**Mus musculus T-cell surface protein tactile (Cd96)**

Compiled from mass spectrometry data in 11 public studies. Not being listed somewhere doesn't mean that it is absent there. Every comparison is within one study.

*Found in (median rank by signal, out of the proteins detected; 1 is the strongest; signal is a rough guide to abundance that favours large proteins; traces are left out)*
• mast cells [#3900 of 6600 (1 study)]
• CD8+ T cells [#4100 of 6700 (4 studies, 1500 to 5200)]

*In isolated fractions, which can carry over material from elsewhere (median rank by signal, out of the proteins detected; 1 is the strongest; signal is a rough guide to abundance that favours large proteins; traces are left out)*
• induced regulatory T cells, cell surface [#400 of 2400 (1 study)]

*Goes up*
• cultured primary mouse mast cells | IL-4 vs untreated | 4.3-fold (n=4)
• cultured primary mouse mast cells | IgE and IL-4 vs untreated | 4.3-fold (n=4)
• cultured primary mouse mast cells | IL-4 and IL-33 vs untreated | 3.4-fold (n=4)
• cultured primary mouse mast cells | IgE, IL-4 and IL-33 vs untreated | 2.3-fold (n=4)
• murine T cells | hypoxia vs normoxia, wild type | 2.1-fold (n=4)

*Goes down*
• primary CD4+ T cells from mice transduced with an empty vector | CD3/CD28 activation for 24 h vs non-stimulated, empty vector | 1.8-fold (n=4)
• primary CD4+ T cells from mice transduced with an empty vector | CD3/CD28 activation for 48 h vs non-stimulated, empty vector | 1.8-fold (n=4)
• in vitro activated cytotoxic T lymphocytes from mouse, maintained in IL-2 | Usp30 knockout vs wild type, both restimulated with anti-CD3 for 4.5 h | 1.5-fold (n=4)
• in vitro activated cytotoxic T lymphocytes from mouse, maintained in IL-2 | cycloheximide vs none, during 4.5 h anti-CD3 restimulation, wild type | 2-fold (n=4)
• cell-surface proteins captured from mouse M1 myeloid leukemia cells | MARCH1 overexpression vs control vector | 2.2-fold (n=5)

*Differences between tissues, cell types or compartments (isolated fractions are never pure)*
• Mus musculus T-cell blasts | TIS vs parental cell lysate | quantified only in CD4 TIS (n=3)
• Mus musculus T-cell blasts | exosomes vs parental cell lysate | quantified only in CD8 exosomes (n=3)